## Proteins co-purifying with HA-tagged SPOCD1 expressed in mouse embryonic stem cells

SPOCD1 is a germline piRNA pathway factor that is recruited to young LINE1 loci to enable their piRNA-directed DNA methylation. To map which of its domains bind its partners, HA-tagged full-length mouse SPOCD1 was stably expressed in E14Tg2a mouse embryonic stem cells. It was then pulled down with anti-HA beads and compared with control cells lacking the tagged protein.

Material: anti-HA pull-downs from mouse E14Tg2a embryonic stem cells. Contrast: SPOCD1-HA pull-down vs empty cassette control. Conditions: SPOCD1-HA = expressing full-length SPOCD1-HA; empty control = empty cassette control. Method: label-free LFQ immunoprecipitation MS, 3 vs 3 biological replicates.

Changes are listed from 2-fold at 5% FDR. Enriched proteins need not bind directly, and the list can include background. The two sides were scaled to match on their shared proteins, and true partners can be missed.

Of 2072 proteins tested, 2 were enriched.

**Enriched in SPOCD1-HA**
- Spin1  24×

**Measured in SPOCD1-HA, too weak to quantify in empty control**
- Spocd1  3/3 replicates

SPIN1, a methyl-histone reader known to partner SPOCD1, is enriched alongside the bait. SPOCD1 is not normally expressed in embryonic stem cells, so these interactions reflect ectopic expression.